== CALML3 (Calmodulin-like protein 3), Homo sapiens ==

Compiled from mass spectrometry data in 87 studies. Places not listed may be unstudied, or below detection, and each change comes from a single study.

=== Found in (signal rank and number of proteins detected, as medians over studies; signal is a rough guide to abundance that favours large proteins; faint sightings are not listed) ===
buccal epithelial cells; no. 19 of 440 (1 study)
head and neck squamous cell carcinoma tumor; no. 95 of 9200 (1 study)
skin organoid epidermis; no. 90 of 7100 (1 study)
oral squamous cell carcinoma; no. 100 of 4600 (1 study)
hair shaft; no. 34 of 440 (3 studies, 24 to 42)
skin tumor; no. 100 of 3500 (2 studies, 35 to 180)
epidermis of skin equivalent; no. 120 of 3700 (1 study)
esophageal epithelium; no. 97 of 2500 (1 study)
stratum corneum; no. 89 of 1800 (2 studies, 84 to 94)
vagina (microbial community with Homo sapiens); no. 48 of 520 (1 study)
HSC-6 cells; no. 120 of 3200 (1 study)
gingiva; no. 94 of 1400 (1 study)
A431/CCKBR cells; no. 160 of 3500 (1 study)
inner foreskin; no. 68 of 580 (1 study)
anus; no. 140 of 2600 (1 study)
gingival crevicular fluid (Homo sapiens with microbial community); no. 150 of 2500 (1 study)
SCC-25 cells; no. 180 of 3300 (1 study)
outer foreskin; no. 82 of 600 (1 study)
oral squamous cell carcinoma tissue; no. 160 of 1700 (1 study)
tumor interstitial fluid; no. 150 of 1400 (2 studies, 77 to 220)
cervix; no. 95 of 460 (1 study)
skin; no. 190 of 1800 (17 studies, middle half 160 to 410)
gingival crevicular fluid; no. 140 of 880 (1 study)
epidermis; no. 210 of 2100 (4 studies, 59 to 1100)
sweat; no. 150 of 920 (2 studies, 150 to 160)
saliva (microbial community with Homo sapiens); no. 170 of 1100 (1 study)
HGEK-16 gingival keratinocytes; no. 290 of 3100 (1 study)
skin epidermis; no. 82 of 240 (1 study)
sputum; no. 240 of 1800 (3 studies, 190 to 700)
esophagus; no. 330 of 3400 (5 studies, 64 to 1800)
HGEK-16 gingival keratinocytes (Homo sapiens with Aggregatibacter actinomycetemcomitans); no. 340 of 3300 (1 study)
HGEK-16 gingival keratinocytes (Homo sapiens with Aggregatibacter aphrophilus with Aggregatibacter actinomycetemcomitans); no. 340 of 3300 (1 study)
saliva; no. 140 of 540 (15 studies, middle half 110 to 180)
tonsil; no. 370 of 3600 (2 studies, 240 to 500)
HGEK-16 gingival keratinocytes (Homo sapiens with Aggregatibacter aphrophilus); no. 360 of 3300 (1 study)
skin dermal-epidermal junction; no. 310 of 920 (1 study)
ocular surface; no. 430 of 1600 (1 study)
keratinocytes; no. 740 of 3800 (3 studies, 270 to 1900)
melanoma; no. 1100 of 6100 (2 studies, 190 to 2000)
HaCaT cells (Homo sapiens with Human alphaherpesvirus 1); no. 1200 of 5800 (1 study)
dental plaque (microbial community with Homo sapiens); no. 830 of 2500 (1 study)
melanoma tumor; no. 910 of 2700 (1 study)
occipital cortex; no. 1200 of 3800 (1 study)
temporal lobe; no. 1200 of 3800 (1 study)
upper respiratory tract swabs (Homo sapiens with Severe acute respiratory syndrome coronavirus 2); no. 690 of 1200 (1 study)
endometrium; no. 1400 of 4000 (1 study)
parietal cortex; no. 1900 of 3700 (1 study)
medulla oblongata; no. 2000 of 2900 (1 study)
cerebellum; no. 2500 of 3900 (1 study)
organotypic epidermis; no. 3400 of 6700 (1 study)
N/TERT-1 keratinocytes; no. 4200 of 6900 (1 study)

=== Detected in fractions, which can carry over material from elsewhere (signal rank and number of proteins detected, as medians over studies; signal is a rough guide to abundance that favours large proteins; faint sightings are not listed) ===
salivary pellicle, pellicle; no. 75 of 450 (1 study)
keratinocytes, culture medium; no. 440 of 1600 (1 study)

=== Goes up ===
1 month after non-surgical periodontal treatment vs before treatment, in saliva of adults with stage III grade C periodontitis: 2x (n=10)
6 months after non-surgical periodontal treatment vs before treatment, in saliva of adults with stage III grade C periodontitis: 1.8x (n=10)

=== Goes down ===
active eosinophilic esophagitis vs controls without active disease, in esophageal biopsies from people: 2.9x (n=15)
eosinophilic esophagitis vs healthy control, in esophageal epithelial biopsies from adults: 2x (n=10)
2 days after wounding vs 1 day after wounding, in full-thickness skin biopsies from leg wounds of healthy older adults: 2x (n=14)